# Bacteroides thetaiotaomicron BT_1363 (DNA Pol III Epsilon Chain)

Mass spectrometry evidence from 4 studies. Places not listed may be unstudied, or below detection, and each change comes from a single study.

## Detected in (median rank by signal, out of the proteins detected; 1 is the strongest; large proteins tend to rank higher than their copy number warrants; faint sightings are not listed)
• cultured cells  rank 760 of 1900 (4 studies, 570 to 870)
• cultured cells (Bacteroides thetaiotaomicron with Agathobacter rectalis)  rank 820 of 2000 (1 study)

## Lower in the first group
• Bacteroides thetaiotaomicron VPI-5482 cultures in minimal medium | mucin vs glucose as sole carbon source | 1.7x (n=3)